TCDM_02089 (Uncharacterized protein), Trypanosoma cruzi [V5BSD6]

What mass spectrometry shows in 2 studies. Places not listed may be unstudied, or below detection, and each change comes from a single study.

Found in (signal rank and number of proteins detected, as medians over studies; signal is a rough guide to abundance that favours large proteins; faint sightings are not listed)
  cultured cells (Trypanosoma cruzi with Rattus norvegicus)  rank 400 of 3100 (1 study)
  cultured cells  rank 740 of 3400 (2 studies, 520 to 960)

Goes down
  Trypanosoma cruzi Sylvio X10 metacyclic trypomastigotes purified from culture vs Trypanosoma cruzi Sylvio X10 epimastigotes from axenic culture | metacyclic trypomastigotes vs epimastigotes | 2.3× (n=4)
  Trypanosoma cruzi Sylvio X10 cell culture-derived trypomastigotes from infected H9-C2 cardiomyocyte cultures vs Trypanosoma cruzi Sylvio X10 epimastigotes from axenic culture | cell-derived trypomastigotes vs epimastigotes | 1.6× (n=4)